**GSDMD Gasdermin-D in Homo sapiens [P57764] (entries 1 to 273 of 547)**

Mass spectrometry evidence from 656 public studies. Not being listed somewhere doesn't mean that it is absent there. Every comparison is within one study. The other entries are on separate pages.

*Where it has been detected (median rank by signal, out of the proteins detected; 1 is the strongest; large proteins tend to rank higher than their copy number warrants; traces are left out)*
- NCI-H660 cells	rank 810 of 9500 (1 study)
- MUTZ-3 cells	rank 580 of 4200 (1 study)
- intrahepatic cholangiocarcinoma cell lines	rank 480 of 2700 (1 study)
- circulating osteoprogenitor cells	rank 520 of 2900 (1 study)
- SEM cells	rank 1000 of 8100 (1 study)
- urinary bladder	rank 680 of 3100 (2 studies, 320 to 1000)
- BEAS-2B cells	rank 880 of 5100 (2 studies, 450 to 1300)
- OVSAHO cells	rank 900 of 5000 (1 study)
- AML blasts	rank 970 of 5800 (2 studies, 120 to 1800)
- SW1463 cells	rank 1200 of 8600 (1 study)
- JHOC-5 cells	rank 1100 of 6900 (2 studies, 730 to 1500)
- IGROV1 cells	rank 990 of 5200 (1 study)
- LPS141 cells	rank 1100 of 6600 (1 study)
- liver metastasis	rank 1200 of 7000 (1 study)
- KG-1 cells	rank 1100 of 6000 (1 study)
- jejunal mucosa	rank 1200 of 6400 (1 study)
- brain endothelial cells	rank 1400 of 8500 (1 study)
- CD8+ CAR-T cells	rank 1200 of 6400 (1 study)
- rectal cancer	rank 940 of 4000 (1 study)
- KURAMOCHI cells	rank 1100 of 5100 (1 study)
- lung endothelial cells	rank 1400 of 8500 (1 study)
- PC-3 cells	rank 1200 of 6400 (9 studies, middle half 940 to 1500)
- jejunal enterocytes	rank 1300 of 6200 (1 study)
- NIH:OVCAR-3 cells	rank 1100 of 4900 (1 study)
- CHME3 cells	rank 1000 of 3800 (1 study)
- LS174T cells	rank 1300 of 6000 (1 study)
- leukemic stem/progenitor cells	rank 1400 of 7800 (1 study)
- kidney endothelial cells	rank 1500 of 8500 (1 study)
- SCaBER cells	rank 1200 of 5400 (1 study)
- low-density neutrophils	rank 960 of 3200 (1 study)
- LP-1 cells	rank 1500 of 8100 (1 study)
- colon goblet cells	rank 1400 of 6800 (1 study)
- HT-29 cells	rank 1600 of 9100 (3 studies, 1300 to 3500)
- HCC1937 cells	rank 1100 of 4100 (1 study)
- EGI-1 cells	rank 1300 of 5800 (1 study)
- liver endothelial cells	rank 1600 of 8400 (1 study)
- KG-1a cells	rank 1400 of 6000 (1 study)
- mobilized peripheral blood CD34+ cells	rank 1600 of 8300 (1 study)
- sputum	rank 910 of 2600 (1 study)
- DU145 cells	rank 1400 of 6200 (2 studies, 920 to 1900)
- peripheral blood mononuclear cells	rank 1400 of 5900 (5 studies, 1100 to 2300)
- OCI-AML2 cells	rank 1300 of 5200 (2 studies, 1200 to 1500)
- HUVEC	rank 1600 of 7500 (4 studies, 1400 to 2100)
- RS4;11 cells	rank 1400 of 5800 (1 study)
- CaOV3 cells	rank 1300 of 5000 (1 study)
- PC-3 and PC-3M cells	rank 970 of 2600 (1 study)
- SiHa cells (Homo sapiens with Human papillomavirus type 16)	rank 1200 of 3900 (1 study)
- blood outgrowth endothelial cells	rank 1800 of 8300 (1 study)
- jejunal enteroids	rank 1600 of 6700 (1 study)
- SK-MEL-2 cells	rank 1600 of 6600 (1 study)
- low-grade serous ovarian cancer cells	rank 1100 of 3400 (1 study)
- cardiac endothelial cells	rank 1800 of 8400 (1 study)
- aortic endothelial cells	rank 1600 of 6100 (2 studies, 1500 to 1600)
- U251 cells	rank 1500 of 5400 (3 studies, 1400 to 2100)
- ML-2 cells	rank 1500 of 5800 (1 study)
- memory T cells	rank 1500 of 5500 (1 study)
- colorectal adenoma	rank 1500 of 5200 (2 studies, 920 to 2000)
- blood neutrophils	rank 1300 of 4000 (7 studies, 740 to 1700)
- intestinal organoid monolayers (Homo sapiens with microbial community)	rank 1600 of 6300 (1 study)
- neutrophils	rank 1100 of 3100 (4 studies, 900 to 1800)
- THP-1 cells (Homo sapiens with Mycobacterium marinum)	rank 1100 of 3100 (1 study)
- cholangiocytes	rank 1800 of 7500 (1 study)
- U2OS cells	rank 1500 of 5400 (17 studies, middle half 1400 to 1800)
- lymphoma cell lines	rank 2000 of 9100 (1 study)
- activated CD4+ T cells	rank 1200 of 3400 (1 study)
- NCI-H292 cells	rank 1600 of 6000 (1 study)
- cervical squamous cell carcinoma cells	rank 1700 of 6300 (1 study)
- metastatic pancreatic ductal adenocarcinoma tumor	rank 1800 of 7000 (1 study)
- 22Rv1 cells	rank 1700 of 6000 (5 studies, 700 to 3500)
- H441 cells	rank 1900 of 7700 (2 studies, 1800 to 2000)
- RPMI-8226 cells	rank 1700 of 6200 (2 studies, 1400 to 2100)
- coronary artery endothelial cells	rank 1500 of 4800 (2 studies, 1100 to 2000)
- pancreatic cancer cell lines	rank 1300 of 3500 (1 study)
- spleen	rank 1300 of 3200 (1 study)
- naive T cells	rank 1700 of 5400 (1 study)
- placenta barrier model	rank 1900 of 7000 (1 study)
- PL-21 cells	rank 1700 of 5700 (1 study)
- tear fluid	rank 1200 of 3000 (5 studies, 290 to 1700)
- skin	rank 1600 of 4700 (3 studies, 1600 to 1900)
- endothelial colony forming cells	rank 2100 of 8300 (1 study)
- tumor	rank 1800 of 6200 (1 study)
- bronchoalveolar lavage fluid	rank 1600 of 4600 (1 study)
- tumor interstitial fluid	rank 1100 of 2200 (1 study)
- blood	rank 1400 of 3400 (1 study)
- CD34+ bone marrow cells	rank 1500 of 4100 (1 study)
- MFM223 and MDA-MB-231 cells	rank 1900 of 6900 (1 study)
- AsPC-1 cells	rank 1500 of 4000 (3 studies, 1500 to 1600)
- A431 cells	rank 2100 of 7900 (3 studies, 1500 to 3300)
- vertebra	rank 1800 of 5700 (1 study)
- monocytes	rank 1300 of 2900 (4 studies, 1000 to 2000)
- SK-OV-3 cells	rank 1600 of 4400 (4 studies, 1000 to 2700)
- ME-1 cells	rank 1800 of 5800 (1 study)
- kidney	rank 1600 of 4600 (2 studies, 1300 to 2000)
- umbilical vein endothelial cells	rank 1900 of 5900 (3 studies, 1500 to 2700)
- KBM-7 cells	rank 2100 of 7500 (1 study)
- EBC-1 cells	rank 1700 of 5000 (2 studies)
- intermediate monocytes	rank 1600 of 4100 (1 study)
- monocytes (Homo sapiens with Zika virus)	rank 1300 of 2800 (1 study)
- CD4+ CAR-T cells	rank 1800 of 5100 (1 study)
- mature monocyte-derived dendritic cells	rank 1500 of 3800 (1 study)
- liver	rank 1700 of 4800 (18 studies, middle half 1500 to 1900)
- T cells	rank 1600 of 3900 (6 studies, 1000 to 2600)
- Burkitt lymphoma tumor	rank 1700 of 4900 (1 study)
- primary hepatocytes	rank 1800 of 5400 (2 studies, 1600 to 2100)
- CD34+ hematopoietic stem/progenitor cells	rank 2100 of 7000 (1 study)
- transplanted colon organoids	rank 1700 of 4700 (1 study)
- synovial membrane	rank 2100 of 7000 (1 study)
- monocyte-derived mature dendritic cells (Homo sapiens with Human alphaherpesvirus 2)	rank 1600 of 3900 (1 study)
- carotid atherosclerotic plaque	rank 1700 of 4400 (1 study)
- THP-1 cells	rank 1800 of 4800 (15 studies, middle half 1300 to 2400)
- iPSC-derived cardiomyocyte differentiation culture	rank 1700 of 4400 (1 study)
- THP-1 cells (Homo sapiens with Semliki Forest virus)	rank 1800 of 4900 (1 study)
- blood platelets	rank 1500 of 3200 (3 studies, 1300 to 1500)
- induced regulatory T cells	rank 1500 of 3500 (1 study)
- MV4-11 cells	rank 2200 of 7000 (4 studies, 1200 to 2500)
- SIG-M5 cells	rank 2000 of 5800 (1 study)
- KM12SM cells	rank 2100 of 6700 (1 study)
- endothelial cells	rank 1700 of 4300 (1 study)
- mature monocyte-derived dendritic cells (Homo sapiens with human herpesvirus 1)	rank 1600 of 3800 (1 study)
- ileum	rank 1500 of 3500 (1 study)
- A375 cells	rank 2000 of 6000 (13 studies, middle half 1600 to 2800)
- mammary xenograft tumor (Homo sapiens with Mus musculus)	rank 2400 of 8100 (1 study)
- SD-1 cells	rank 2000 of 5700 (1 study)
- ovarian tumor	rank 2300 of 7300 (3 studies, 1600 to 2500)
- liver spheroids	rank 2000 of 5900 (1 study)
- MelJuSo cells	rank 1900 of 5000 (2 studies, 1800 to 2000)
- A431/CCKBR cells	rank 1600 of 3500 (1 study)
- CD8+ T cells	rank 1300 of 2500 (2 studies, 980 to 1700)
- olfactory mucosa	rank 1500 of 3300 (1 study)
- NCH82 cells	rank 1400 of 2600 (1 study)
- HCT116 cells	rank 2100 of 6100 (22 studies, middle half 1900 to 3100)
- skin fibroblasts	rank 1800 of 4300 (6 studies, 820 to 5500)
- lung tumor	rank 2000 of 5700 (4 studies, 1100 to 3400)
- monocyte-derived mature dendritic cells (Homo sapiens with Human alphaherpesvirus 1)	rank 1700 of 3900 (1 study)
- Huh7 cells	rank 2300 of 7400 (7 studies, 1500 to 4400)
- BJ-5ta cells	rank 2200 of 6400 (1 study)
- vertebra bone marrow	rank 2000 of 5400 (1 study)
- Panc 10.05 cells	rank 2000 of 5500 (1 study)
- pleura	rank 2000 of 5500 (1 study)
- monocyte-derived mature dendritic cells	rank 1700 of 3900 (1 study)
- CD4+CCR6+ T cells	rank 1900 of 5000 (1 study)
- pancreatic tumor	rank 2500 of 8200 (2 studies, 2100 to 2900)
- SKOV3-IP1 cells	rank 2200 of 6300 (1 study)
- mature monocyte-derived dendritic cells (Homo sapiens with human herpesvirus 2)	rank 1700 of 3800 (1 study)
- tonsil	rank 2000 of 5000 (1 study)
- OCI-AML5 cells	rank 2100 of 5900 (1 study)
- B cells	rank 1500 of 2900 (3 studies, 1100 to 4600)
- dermal fibroblasts	rank 2100 of 5800 (5 studies, 1700 to 3000)
- KM12C cells	rank 2300 of 6800 (1 study)
- breast tumor	rank 1800 of 4400 (6 studies, 970 to 3100)
- THP-1 macrophages	rank 2000 of 5200 (6 studies, 1800 to 3100)
- MDA-MB-415 cells	rank 1800 of 4000 (1 study)
- sperm	rank 2000 of 5000 (5 studies, 1400 to 2600)
- colorectal tumor	rank 1800 of 4000 (5 studies, 640 to 2300)
- Calu-3 cells (Homo sapiens with Severe acute respiratory syndrome coronavirus 2)	rank 2400 of 7400 (4 studies, 1300 to 3700)
- CD8+ T cell clones	rank 1500 of 2800 (1 study)
- DAOY cells	rank 2200 of 5900 (2 studies, 1700 to 2600)
- conventional CD4+ T cells	rank 1500 of 3000 (1 study)
- prostate cancer cells	rank 2200 of 5800 (2 studies, 1200 to 3100)
- granulosa cells	rank 2000 of 5200 (2 studies, 1400 to 2600)
- SK-MEL-147 cells	rank 2500 of 8000 (1 study)
- LS180 cells	rank 3000 of 11000 (1 study)
- skin-derived mast cells	rank 1800 of 4100 (1 study)
- regulatory T cells	rank 1600 of 3100 (1 study)
- synovial fibroblasts	rank 2200 of 6000 (1 study)
- A375R cells	rank 2200 of 5600 (1 study)
- SCC13 cells	rank 1900 of 4400 (1 study)
- HFFF-TERT fibroblasts (Homo sapiens with human cytomegalovirus)	rank 2200 of 5800 (1 study)
- NUGC-4 cells	rank 1400 of 2300 (1 study)
- cancer-associated fibroblasts	rank 2400 of 6700 (2 studies, 1500 to 3300)
- CD3+ T cells	rank 1600 of 3100 (1 study)
- 143B cells	rank 2000 of 4500 (1 study)
- SK-BR-3 cells	rank 2000 of 4500 (2 studies, 1900 to 2100)
- lung adenocarcinoma cells	rank 2500 of 7100 (2 studies, 1700 to 3200)
- subcutaneous adipose tissue	rank 2000 of 4800 (2 studies, 2000 to 2100)
- oral squamous cell carcinoma	rank 2000 of 4600 (1 study)
- exocrine pancreas	rank 2200 of 5800 (2 studies, 2200 to 2300)
- pancreas	rank 2300 of 6200 (3 studies, 1700 to 3400)
- dermal lymphatic endothelial cells	rank 2000 of 4600 (1 study)
- MOLM-13 cells	rank 2600 of 7600 (2 studies, 2400 to 2800)
- hepatocytes	rank 1800 of 3800 (6 studies, 1400 to 3100)
- liver sinusoidal endothelial cells	rank 2500 of 6800 (1 study)
- HFF-1 cells	rank 2500 of 7200 (2 studies, 1400 to 3700)
- EA.hy926 cells	rank 2600 of 7900 (2 studies, 2300 to 3000)
- SNU-C5 cells (Homo sapiens with Escherichia coli)	rank 2800 of 9100 (1 study)
- iPSC-derived microglia	rank 2400 of 6500 (3 studies, 1900 to 4100)
- Calu-3 cells	rank 2600 of 7400 (2 studies, 1400 to 3800)
- pelvis	rank 2200 of 5400 (1 study)
- cultured adipocytes	rank 2300 of 6000 (1 study)
- lung	rank 2200 of 5300 (6 studies, 1400 to 3200)
- MM.1S cells	rank 2300 of 5600 (8 studies, middle half 1900 to 2500)
- GAMG cells	rank 2500 of 7000 (2 studies, 2300 to 2800)
- T47D cells	rank 2300 of 5900 (3 studies, 1800 to 2600)
- chronic lymphocytic leukemia cells	rank 1900 of 3800 (3 studies, 1000 to 2100)
- Capan-2 cells	rank 2100 of 4900 (1 study)
- MOLT-4 cells	rank 2300 of 5600 (2 studies, 2200 to 2400)
- SNU-423 cells	rank 2500 of 6600 (1 study)
- HCT-15 cells	rank 2200 of 5400 (1 study)
- T24 cells	rank 2700 of 7700 (2 studies, 2000 to 3400)
- iPS cells	rank 2000 of 4300 (3 studies, 1900 to 2500)
- aortic valve	rank 1900 of 3800 (1 study)
- lymphoblastoid cells	rank 1900 of 3600 (2 studies, 1400 to 2300)
- iPSC-derived endothelial cells	rank 2500 of 6700 (1 study)
- DLD-1 cells	rank 2300 of 5600 (6 studies, 990 to 3300)
- PSN1 cells	rank 2900 of 8900 (1 study)
- SNU-C5 cells	rank 2800 of 8000 (1 study)
- ES-2 cells	rank 2200 of 4800 (1 study)
- pancreatic stellate cells	rank 2000 of 4200 (1 study)
- monocyte-derived macrophages	rank 2400 of 5700 (6 studies, 1700 to 3000)
- pancreatic ductal adenocarcinoma xenograft (Homo sapiens with Mus musculus)	rank 1700 of 2800 (1 study)
- gingival crevicular fluid (Homo sapiens with microbial community)	rank 1600 of 2500 (1 study)
- Kasumi-1 cells	rank 2100 of 4500 (3 studies, 1800 to 2300)
- thyroid gland	rank 2000 of 4100 (2 studies, 1700 to 2400)
- SaOS-2 cells	rank 2600 of 7000 (1 study)
- LX-2 cells	rank 2700 of 7300 (2 studies, 1000 to 4500)
- colon submucosa/wall	rank 1800 of 3000 (1 study)
- ovarian carcinoma	rank 2100 of 4400 (1 study)
- Ramos cells	rank 2400 of 5500 (4 studies, 2000 to 2700)
- iPSC-derived macrophages	rank 2700 of 7200 (2 studies, 1800 to 3600)
- A-498 cells	rank 2400 of 5300 (2 studies, 2100 to 2600)
- Mono-Mac-6 cells	rank 2500 of 6000 (1 study)
- Jurkat cells	rank 2600 of 6500 (13 studies, middle half 1700 to 3100)
- colon organoids	rank 2800 of 7500 (1 study)
- peripheral blood leukemia cells	rank 2400 of 5600 (3 studies, 2400 to 2800)
- HepaRG cells	rank 1600 of 2400 (1 study)
- THP-1 macrophages (Homo sapiens with Vaccinia virus)	rank 2800 of 7200 (1 study)
- H226 cells	rank 1800 of 3100 (1 study)
- SUM159PT cells	rank 2500 of 6000 (4 studies, 1300 to 4100)
- hepatocyte spheroids	rank 1800 of 3200 (3 studies, 1400 to 2000)
- HPAF-II cells	rank 1900 of 3400 (2 studies, 1300 to 2500)
- TT cells	rank 3000 of 8100 (1 study)
- low-grade serous ovarian carcinoma cell lines	rank 2400 of 5500 (1 study)
- hematopoietic stem cells	rank 1900 of 3500 (1 study)
- HEL92.1.7 cells	rank 2500 of 5800 (1 study)
- BT-20 cells	rank 2600 of 6000 (2 studies, 1500 to 3600)
- NUGC cells	rank 1600 of 2200 (1 study)
- OCI-AML3 cells	rank 2400 of 5100 (2 studies, 1900 to 2800)
- MKN45 cells	rank 1600 of 2400 (1 study)
- HPNE cells	rank 2300 of 4900 (1 study)
- peripheral blood leukocytes	rank 2100 of 4100 (1 study)
- platelets	rank 2000 of 3500 (4 studies, 700 to 2300)
- adrenal gland	rank 2800 of 6900 (2 studies, 1500 to 4100)
- Huh-7 Lunet cells	rank 1700 of 2700 (1 study)
- BT-549 cells	rank 2800 of 7000 (3 studies, 2500 to 2900)
- VL-17A cells	rank 2600 of 6100 (1 study)
- head and neck squamous cell carcinoma tumor	rank 3200 of 9200 (1 study)
- thymus	rank 1900 of 3100 (1 study)
- bone marrow mesenchymal stromal cells	rank 2600 of 5800 (1 study)
- MDA-MB-231 cells	rank 2500 of 5400 (24 studies, middle half 1900 to 3200)
- SW480 cells	rank 3100 of 8200 (4 studies, 2200 to 5300)
- Hs 578T cells	rank 2600 of 5600 (2 studies, 2500 to 2600)
- adipose tissue mast cells	rank 1900 of 3000 (1 study)
- A549 cells	rank 2900 of 7100 (14 studies, middle half 2600 to 3100)
- SK-MEL-28 cells	rank 3600 of 11000 (1 study)
- melanoma	rank 3000 of 7300 (3 studies, 1400 to 3000)
- pancreatic tumor epithelium	rank 1900 of 3200 (1 study)
- MDA-MB-468 cells	rank 2800 of 6700 (3 studies, 2100 to 4100)
- OVCAR-8 cells	rank 2800 of 6300 (2 studies, 2700 to 2800)
- SNU-387 cells	rank 2800 of 6300 (2 studies, 2600 to 2900)
- gingival fibroblasts (Homo sapiens with Human alphaherpesvirus 1)	rank 2500 of 5200 (1 study)
- Ewing sarcoma xenograft tumors (Homo sapiens with Mus musculus)	rank 2600 of 5600 (1 study)
- lung microvascular endothelial cells	rank 2400 of 4600 (1 study)
- colon mucosa	rank 2200 of 3700 (4 studies, 1500 to 2500)
- luminal progenitor cells	rank 2700 of 5800 (1 study)
- HepG2 cells	rank 3000 of 7400 (14 studies, middle half 2600 to 3800)
- CD4+ T cells	rank 3100 of 7700 (2 studies, 950 to 5300)
- SKM-1 cells	rank 2700 of 6000 (1 study)
- glioblastoma cells	rank 3000 of 7200 (3 studies, 2700 to 3900)
- pelvis bone marrow	rank 2600 of 5500 (1 study)
- hTERT RPE-1 cells	rank 3200 of 7800 (2 studies, 2800 to 3500)
- myotubes	rank 2500 of 4800 (1 study)
- renal proximal tubular epithelial cells (Homo sapiens with BK polyomavirus)	rank 3100 of 7500 (1 study)
- KMS-34 cells	rank 2400 of 4700 (1 study)